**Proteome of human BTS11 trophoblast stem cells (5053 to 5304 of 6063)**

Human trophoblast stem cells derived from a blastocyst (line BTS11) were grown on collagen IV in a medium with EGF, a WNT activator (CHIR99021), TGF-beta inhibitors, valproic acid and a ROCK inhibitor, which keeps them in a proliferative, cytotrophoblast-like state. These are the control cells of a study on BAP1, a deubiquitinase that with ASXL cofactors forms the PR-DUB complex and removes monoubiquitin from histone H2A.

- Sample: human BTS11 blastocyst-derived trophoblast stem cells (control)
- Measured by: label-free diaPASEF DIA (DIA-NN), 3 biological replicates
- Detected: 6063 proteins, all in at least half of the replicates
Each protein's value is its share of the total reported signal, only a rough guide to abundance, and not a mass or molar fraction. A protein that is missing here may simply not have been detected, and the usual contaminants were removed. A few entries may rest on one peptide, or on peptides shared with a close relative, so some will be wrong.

| symbol | protein name | amount (ppm) | found in |
| --- | --- | --- | --- |
| TRAFD1 | TRAF-type zinc finger domain-containing protein 1 | 14 | 3/3 |
| TONSL | Tonsoku-like protein | 14 | 3/3 |
| PPP1R11 | E3 ubiquitin-protein ligase PPP1R11 | 14 | 3/3 |
| TDRKH | Tudor and KH domain-containing protein | 14 | 3/3 |
| SLC38A10 | Solute carrier family 38 member 10 | 14 | 3/3 |
| GRHL1 | Grainyhead-like protein 1 homolog | 14 | 3/3 |
| MVB12A | Multivesicular body subunit 12A | 14 | 3/3 |
| TIMP2 | Metalloproteinase inhibitor 2 | 14 | 3/3 |
| DGAT1 | Diacylglycerol O-acyltransferase 1 | 14 | 3/3 |
| SLC35F2 | Solute carrier family 35 member F2 | 14 | 3/3 |
| RAPH1 | Ras-associated and pleckstrin homology domains-containing protein 1 | 14 | 3/3 |
| NCAPD3 | Condensin-2 complex subunit D3 | 14 | 3/3 |
| GPS2 | G protein pathway suppressor 2 | 14 | 2/3 |
| ACY1 | Aminoacylase-1 | 14 | 3/3 |
| DCTN5 | Dynactin subunit 5 | 14 | 2/3 |
| GCC1 | GRIP and coiled-coil domain-containing protein 1 | 14 | 3/3 |
| GNPDA2 | Glucosamine-6-phosphate deaminase 2 | 14 | 3/3 |
| FLYWCH1/FLYWCH2 | FLYWCH-type zinc finger-containing protein 1 | 14 | 3/3 |
| POLG | DNA polymerase subunit gamma-1 | 14 | 3/3 |
| LONP2 | Lon protease homolog 2, peroxisomal | 14 | 3/3 |
| VRK3 | Serine/threonine-protein kinase VRK3 | 14 | 3/3 |
| MYO1F/MYO1E | Unconventional myosin-If | 14 | 3/3 |
| YIPF1 | Protein YIPF1 | 14 | 2/3 |
| FBXO9 | F-box only protein 9 | 14 | 2/3 |
| CLEC16A | Protein CLEC16A | 14 | 3/3 |
| USP1 | Ubiquitin carboxyl-terminal hydrolase 1 | 14 | 2/3 |
| XRN1 | 5'-3' exoribonuclease 1 | 14 | 3/3 |
| PIAS4 | E3 SUMO-protein ligase PIAS4 | 14 | 3/3 |
| PPM1H | Protein phosphatase 1H | 14 | 3/3 |
| TSPAN6 | Tetraspanin-6 | 14 | 2/3 |
| PPFIA2/PPFIA1/PPFIA4 | Liprin-alpha-2 | 14 | 3/3 |
| ZNF687 | Zinc finger protein 687 | 14 | 3/3 |
| DDX55 | ATP-dependent RNA helicase DDX55 | 14 | 3/3 |
| SPTY2D1 | Protein SPT2 homolog | 14 | 3/3 |
| VPS37B | Vacuolar protein sorting-associated protein 37B | 14 | 3/3 |
| PRSS12 | Neurotrypsin | 13 | 3/3 |
| TUT7 | Terminal uridylyltransferase 7 | 13 | 3/3 |
| AMZ2 | Archaemetzincin-2 | 13 | 2/3 |
| NCALD | Neurocalcin-delta | 13 | 3/3 |
| PARG | Poly(ADP-ribose) glycohydrolase | 13 | 3/3 |
| CDYL | Chromodomain Y-like protein | 13 | 3/3 |
| WASHC3 | WASH complex subunit 3 | 13 | 3/3 |
| TRIM5 | Tripartite motif-containing protein 5 | 13 | 3/3 |
| HVCN1 | Voltage-gated hydrogen channel 1 | 13 | 2/3 |
| STAU2 | Double-stranded RNA-binding protein Staufen homolog 2 | 13 | 3/3 |
| MAU2 | MAU2 chromatid cohesion factor homolog | 13 | 3/3 |
| RPRD1A | Regulation of nuclear pre-mRNA domain-containing protein 1A | 13 | 3/3 |
| UBAC1 | Ubiquitin-associated domain-containing protein 1 | 13 | 3/3 |
| RBCK1 | RanBP-type and C3HC4-type zinc finger-containing protein 1 | 13 | 3/3 |
| VPS50 | Syndetin | 13 | 3/3 |
| PSG1/PSG9/PSG6/… | Pregnancy-specific beta-1-glycoprotein 1 | 13 | 2/3 |
| WIPI1 | WD repeat domain phosphoinositide-interacting protein 1 | 13 | 2/3 |
| MKLN1 | Muskelin | 13 | 3/3 |
| ZNHIT2 | Zinc finger HIT domain-containing protein 2 | 13 | 3/3 |
| BLTP3A | Bridge-like lipid transfer protein family member 3A | 13 | 3/3 |
| ELL | RNA polymerase II elongation factor ELL | 13 | 3/3 |
| ALDH5A1 | Succinate-semialdehyde dehydrogenase, mitochondrial | 13 | 3/3 |
| POLE | DNA polymerase epsilon catalytic subunit A | 13 | 3/3 |
| ALKBH4 | Alpha-ketoglutarate-dependent dioxygenase alkB homolog 4 | 13 | 3/3 |
| ERBIN | Erbin | 13 | 3/3 |
| RABEP2 | Rab GTPase-binding effector protein 2 | 13 | 3/3 |
| HEATR6 | HEAT repeat-containing protein 6 | 13 | 3/3 |
| PLCD3 | 1-phosphatidylinositol 4,5-bisphosphate phosphodiesterase delta-3 | 13 | 3/3 |
| STEEP1 | STING ER exit protein | 13 | 3/3 |
| MYCBP2 | E3 ubiquitin-protein ligase MYCBP2 | 13 | 3/3 |
| TGS1 | Trimethylguanosine synthase | 13 | 3/3 |
| GPT2 | Alanine aminotransferase 2 | 13 | 3/3 |
| ALCAM | CD166 antigen | 13 | 3/3 |
| AVL9 | Late secretory pathway protein AVL9 homolog | 13 | 3/3 |
| HPS6 | BLOC-2 complex member HPS6 | 13 | 3/3 |
| HERC2 | E3 ubiquitin-protein ligase HERC2 | 13 | 3/3 |
| MORC3 | MORC family CW-type zinc finger protein 3 | 13 | 3/3 |
| PLCXD3 | PI-PLC X domain-containing protein 3 | 13 | 3/3 |
| SMG7 | Nonsense-mediated mRNA decay factor SMG7 | 13 | 3/3 |
| PPIL2 | RING-type E3 ubiquitin-protein ligase PPIL2 | 13 | 3/3 |
| CTSV | Cathepsin L2 | 13 | 2/3 |
| ZSWIM8 | Zinc finger SWIM domain-containing protein 8 | 13 | 3/3 |
| IREB2 | Iron-responsive element-binding protein 2 | 13 | 3/3 |
| TMEM181 | Transmembrane protein 181 | 13 | 3/3 |
| ANKRD28 | Serine/threonine-protein phosphatase 6 regulatory ankyrin repeat subunit A | 13 | 3/3 |
| TMEM243 | Transmembrane protein 243 | 13 | 3/3 |
| CBLL1 | E3 ubiquitin-protein ligase Hakai | 13 | 3/3 |
| C12orf57 | Protein C10 | 13 | 3/3 |
| NFAT5 | Nuclear factor of activated T-cells 5 | 13 | 3/3 |
| SBF1/SBF2 | Myotubularin-related protein 5 | 13 | 3/3 |
| MYO7A | Unconventional myosin-VIIa | 13 | 3/3 |
| PLXNB1 | Plexin-B1 | 13 | 3/3 |
| THADA | tRNA (32-2'-O)-methyltransferase regulator THADA | 13 | 3/3 |
| POLR2J/POLR2J2/POLR2J3 | DNA-directed RNA polymerase II subunit RPB11-a | 13 | 3/3 |
| ZFP36L1 | mRNA decay activator protein ZFP36L1 | 13 | 2/3 |
| RAPGEF6/RAPGEF2 | Rap guanine nucleotide exchange factor 6 | 13 | 2/3 |
| RFX5 | DNA-binding protein RFX5 | 13 | 2/3 |
| SLC35E1 | Solute carrier family 35 member E1 | 13 | 3/3 |
| C9orf78 | Splicing factor C9orf78 | 13 | 3/3 |
| VPS37A | Vacuolar protein sorting-associated protein 37A | 13 | 3/3 |
| CCND3 | G1/S-specific cyclin-D3 | 13 | 2/3 |
| IRF2BP1 | Interferon regulatory factor 2-binding protein 1 | 13 | 3/3 |
| LPIN2 | Phosphatidate phosphatase LPIN2 | 13 | 3/3 |
| LIMD1 | LIM domain-containing protein 1 | 13 | 3/3 |
| NEK7 | Serine/threonine-protein kinase Nek7 | 13 | 3/3 |
| MED11 | Mediator of RNA polymerase II transcription subunit 11 | 13 | 3/3 |
| NCDN | Neurochondrin | 13 | 3/3 |
| IKBKB | Inhibitor of nuclear factor kappa-B kinase subunit beta | 13 | 3/3 |
| ZDHHC13 | Palmitoyltransferase ZDHHC13 | 13 | 3/3 |
| TET2 | Methylcytosine dioxygenase TET2 | 13 | 3/3 |
| POMK | Protein O-mannose kinase | 13 | 3/3 |
| ZFYVE1 | Zinc finger FYVE domain-containing protein 1 | 13 | 3/3 |
| RAD18 | E3 ubiquitin-protein ligase RAD18 | 13 | 3/3 |
| NCAPG2 | Condensin-2 complex subunit G2 | 13 | 3/3 |
| KIF7 | Kinesin-like protein KIF7 | 13 | 2/3 |
| CTCF/CTCFL | Transcriptional repressor CTCF | 13 | 3/3 |
| MAD2L2 | Mitotic spindle assembly checkpoint protein MAD2B | 13 | 3/3 |
| FILIP1L | Filamin A-interacting protein 1-like | 13 | 3/3 |
| MICU2 | Calcium uptake protein 2, mitochondrial | 13 | 3/3 |
| ZWINT | Outer kinetochore KNL1 complex subunit ZWINT | 13 | 3/3 |
| SNX30 | Sorting nexin-30 | 13 | 3/3 |
| MROH1 | Maestro heat-like repeat-containing protein family member 1 | 13 | 3/3 |
| ECSIT | Evolutionarily conserved signaling intermediate in Toll pathway, mitochondrial | 13 | 3/3 |
| ATAT1 | Alpha-tubulin N-acetyltransferase 1 | 13 | 3/3 |
| CHAF1B | Chromatin assembly factor 1 subunit B | 13 | 2/3 |
| CISD3 | CDGSH iron-sulfur domain-containing protein 3, mitochondrial | 13 | 2/3 |
| GRM1 | Metabotropic glutamate receptor 1 | 13 | 3/3 |
| SPAST | Spastin | 13 | 3/3 |
| DLG3 | Disks large homolog 3 | 13 | 3/3 |
| INPP4A | Inositol polyphosphate-4-phosphatase type I A | 13 | 3/3 |
| AFF4 | AF4/FMR2 family member 4 | 13 | 3/3 |
| PLXNA4/PLXNA1 | Plexin-A4 | 13 | 3/3 |
| SLC31A1 | High affinity copper uptake protein 1 | 13 | 3/3 |
| LRCH1 | Leucine-rich repeat and calponin homology domain-containing protein 1 | 13 | 3/3 |
| THAP12 | 52 kDa repressor of the inhibitor of the protein kinase | 13 | 3/3 |
| MTERF4 | Transcription termination factor 4, mitochondrial | 13 | 3/3 |
| PYROXD1 | Pyridine nucleotide-disulfide oxidoreductase domain-containing protein 1 | 13 | 3/3 |
| NUDT4B | Diphosphoinositol polyphosphate phosphohydrolase NUDT4B | 13 | 3/3 |
| ACTR6 | Actin-related protein 6 | 13 | 3/3 |
| GSTM1/GSTM2/GSTM4 | Glutathione S-transferase Mu 1 | 13 | 3/3 |
| TBPL1 | TATA box-binding protein-like 1 | 13 | 3/3 |
| CTDP1 | RNA polymerase II subunit A C-terminal domain phosphatase | 13 | 3/3 |
| WDR13 | WD repeat-containing protein 13 | 13 | 3/3 |
| TIMM8A | Mitochondrial import inner membrane translocase subunit Tim8 A | 13 | 2/3 |
| GIT1 | ARF GTPase-activating protein GIT1 | 13 | 3/3 |
| SPDL1 | Protein Spindly | 13 | 3/3 |
| RAD1 | Cell cycle checkpoint protein RAD1 | 13 | 3/3 |
| TIMM17A | Mitochondrial import inner membrane translocase subunit Tim17-A | 13 | 3/3 |
| POLR1F | DNA-directed RNA polymerase I subunit RPA43 | 12 | 3/3 |
| UQCC5 | Ubiquinol-cytochrome c reductase complex assembly factor 5 | 12 | 3/3 |
| AP5Z1 | AP-5 complex subunit zeta-1 | 12 | 3/3 |
| HYCC2 | Hyccin 2 | 12 | 3/3 |
| TRMT61B | tRNA (adenine(58)-N(1))-methyltransferase, mitochondrial | 12 | 3/3 |
| PRKRIP1 | PRKR-interacting protein 1 | 12 | 3/3 |
| BORCS5 | BLOC-1-related complex subunit 5 | 12 | 3/3 |
| MOCS3 | Adenylyltransferase and sulfurtransferase MOCS3 | 12 | 3/3 |
| AKT1S1 | Proline-rich AKT1 substrate 1 | 12 | 3/3 |
| ZZEF1 | Zinc finger ZZ-type and EF-hand domain-containing protein 1 | 12 | 3/3 |
| TMEM184B | Transmembrane protein 184B | 12 | 3/3 |
| PHACTR4 | Phosphatase and actin regulator 4 | 12 | 3/3 |
| MGAT3 | Beta-1,4-mannosyl-glycoprotein 4-beta-N-acetylglucosaminyltransferase | 12 | 3/3 |
| ABHD4 | (Lyso)-N-acylphosphatidylethanolamine lipase | 12 | 3/3 |
| KRI1 | Protein KRI1 homolog | 12 | 3/3 |
| MLST8 | Target of rapamycin complex subunit LST8 | 12 | 3/3 |
| MED24 | Mediator of RNA polymerase II transcription subunit 24 | 12 | 3/3 |
| ZNF330 | Zinc finger protein 330 | 12 | 3/3 |
| BET1L | BET1-like protein | 12 | 2/3 |
| SLC7A4 | Cationic amino acid transporter 4 | 12 | 2/3 |
| OARD1 | ADP-ribose glycohydrolase OARD1 | 12 | 3/3 |
| HDHD2 | Haloacid dehalogenase-like hydrolase domain-containing protein 2 | 12 | 3/3 |
| PRKAB2 | 5'-AMP-activated protein kinase subunit beta-2 | 12 | 3/3 |
| DIAPH2 | Protein diaphanous homolog 2 | 12 | 3/3 |
| TERF2IP | Telomeric repeat-binding factor 2-interacting protein 1 | 12 | 2/3 |
| CRELD1 | Protein disulfide isomerase CRELD1 | 12 | 3/3 |
| PARL | Presenilin-associated rhomboid-like protein, mitochondrial | 12 | 2/3 |
| CALCOCO1 | Calcium-binding and coiled-coil domain-containing protein 1 | 12 | 3/3 |
| SOX15 | Transcription factor SOX-15 | 12 | 3/3 |
| NFATC2IP | NFATC2-interacting protein | 12 | 3/3 |
| MPV17L2 | Mpv17-like protein 2 | 12 | 3/3 |
| APTX | Aprataxin | 12 | 2/3 |
| SREK1 | Splicing regulatory glutamine/lysine-rich protein 1 | 12 | 3/3 |
| NAB1/NAB2 | NGFI-A-binding protein 1 | 12 | 2/3 |
| RMND5A | E3 ubiquitin-protein transferase RMND5A | 12 | 3/3 |
| ZNF787 | Zinc finger protein 787 | 12 | 3/3 |
| MED14 | Mediator of RNA polymerase II transcription subunit 14 | 12 | 3/3 |
| MTSS1/MTSS2 | Protein MTSS 1 | 12 | 3/3 |
| TUBGCP4 | Gamma-tubulin complex component 4 | 12 | 3/3 |
| SGF29 | SAGA-associated factor 29 | 12 | 2/3 |
| TBC1D10B | TBC1 domain family member 10B | 12 | 3/3 |
| PHIP | PH-interacting protein | 12 | 2/3 |
| INTS2 | Integrator complex subunit 2 | 12 | 3/3 |
| SMG5 | Nonsense-mediated mRNA decay factor SMG5 | 12 | 3/3 |
| RNF113A | E3 ubiquitin-protein ligase RNF113A | 12 | 3/3 |
| WDR59 | GATOR2 complex protein WDR59 | 12 | 3/3 |
| USP3 | Ubiquitin carboxyl-terminal hydrolase 3 | 12 | 3/3 |
| KBTBD7 | Kelch repeat and BTB domain-containing protein 7 | 12 | 2/3 |
| ATRN | Attractin | 12 | 3/3 |
| MANBA | Beta-mannosidase | 12 | 3/3 |
| GTF2E1 | General transcription factor IIE subunit 1 | 12 | 3/3 |
| RMC1 | Regulator of MON1-CCZ1 complex | 12 | 3/3 |
| TBC1D2 | TBC1 domain family member 2A | 12 | 3/3 |
| OSTM1 | Osteopetrosis-associated transmembrane protein 1 | 12 | 3/3 |
| NHERF2 | Na(+)/H(+) exchange regulatory cofactor NHE-RF2 | 12 | 3/3 |
| CRBN | Protein cereblon | 12 | 3/3 |
| MCAM | Cell surface glycoprotein MUC18 | 12 | 2/3 |
| NOCT | Nocturnin | 12 | 3/3 |
| RNF170 | E3 ubiquitin-protein ligase RNF170 | 12 | 3/3 |
| EDEM2 | ER degradation-enhancing alpha-mannosidase-like protein 2 | 12 | 3/3 |
| FAM83B | Protein FAM83B | 12 | 2/3 |
| HERC1 | Probable E3 ubiquitin-protein ligase HERC1 | 12 | 3/3 |
| BCAP29 | B-cell receptor-associated protein 29 | 12 | 2/3 |
| SLC5A3 | Sodium/myo-inositol cotransporter | 12 | 3/3 |
| LPCAT4 | Lysophospholipid acyltransferase LPCAT4 | 12 | 3/3 |
| SHKBP1 | SH3KBP1-binding protein 1 | 12 | 2/3 |
| URM1 | Ubiquitin-related modifier 1 | 12 | 2/3 |
| BUB1B | Mitotic checkpoint serine/threonine-protein kinase BUB1 beta | 12 | 3/3 |
| GTF2H1 | General transcription factor IIH subunit 1 | 12 | 3/3 |
| PHF3 | PHD finger protein 3 | 12 | 3/3 |
| PABIR1 | PPP2R1A-PPP2R2A-interacting phosphatase regulator 1 | 12 | 3/3 |
| CHD2 | Chromodomain-helicase-DNA-binding protein 2 | 12 | 2/3 |
| MRTFB | Myocardin-related transcription factor B | 12 | 3/3 |
| PDE4D | 3',5'-cyclic-AMP phosphodiesterase 4D | 12 | 2/3 |
| ENDOU | Uridylate-specific endoribonuclease | 12 | 2/3 |
| TRPM4 | Transient receptor potential cation channel subfamily M member 4 | 12 | 3/3 |
| SPRY4 | Protein sprouty homolog 4 | 12 | 2/3 |
| XIAP | E3 ubiquitin-protein ligase XIAP | 12 | 3/3 |
| TRIM3 | Tripartite motif-containing protein 3 | 12 | 2/3 |
| F8A1 | 40-kDa huntingtin-associated protein | 12 | 3/3 |
| CLN6 | Ceroid-lipofuscinosis neuronal protein 6 | 12 | 2/3 |
| MTMR12 | Myotubularin-related protein 12 | 12 | 3/3 |
| ARHGEF12 | Rho guanine nucleotide exchange factor 12 | 12 | 3/3 |
| ITFG2 | KICSTOR complex protein ITFG2 | 12 | 2/3 |
| GRPEL2 | GrpE protein homolog 2, mitochondrial | 12 | 3/3 |
| DTL | Denticleless protein homolog | 12 | 3/3 |
| ZBTB8OS | Protein archease | 12 | 3/3 |
| NAA40 | N-alpha-acetyltransferase 40 | 12 | 2/3 |
| GRB10 | Growth factor receptor-bound protein 10 | 12 | 3/3 |
| CD320 | CD320 antigen | 12 | 2/3 |
| CDK12 | Cyclin-dependent kinase 12 | 12 | 3/3 |
| ZDHHC7 | Palmitoyltransferase ZDHHC7 | 12 | 2/3 |
| CSNK1E | Casein kinase I isoform epsilon | 12 | 2/3 |
| SCAF11 | Protein SCAF11 | 12 | 3/3 |
| POU2F1 | POU domain, class 2, transcription factor 1 | 12 | 3/3 |
| CPNE5/CPNE8 | Copine-5 | 12 | 3/3 |
| TAF7 | Transcription initiation factor TFIID subunit 7 | 12 | 3/3 |
| GTF2E2 | Transcription initiation factor IIE subunit beta | 11 | 2/3 |
| DHX40 | Probable ATP-dependent RNA helicase DHX40 | 11 | 3/3 |
| MGRN1/RNF157 | E3 ubiquitin-protein ligase MGRN1 | 11 | 2/3 |
| CCDC59 | Thyroid transcription factor 1-associated protein 26 | 11 | 3/3 |
| MRFAP1 | MORF4 family-associated protein 1 | 11 | 3/3 |
| RGP1 | RAB6A-GEF complex partner protein 2 | 11 | 3/3 |
| TRIM32 | E3 ubiquitin-protein ligase TRIM32 | 11 | 3/3 |
| ARID2 | AT-rich interactive domain-containing protein 2 | 11 | 3/3 |
| C2orf76 | UPF0538 protein C2orf76 | 11 | 3/3 |
| ACOT8 | Acyl-coenzyme A thioesterase 8 | 11 | 2/3 |
| BLOC1S3 | Biogenesis of lysosome-related organelles complex 1 subunit 3 | 11 | 3/3 |
| WDR45 | WD repeat domain phosphoinositide-interacting protein 4 | 11 | 3/3 |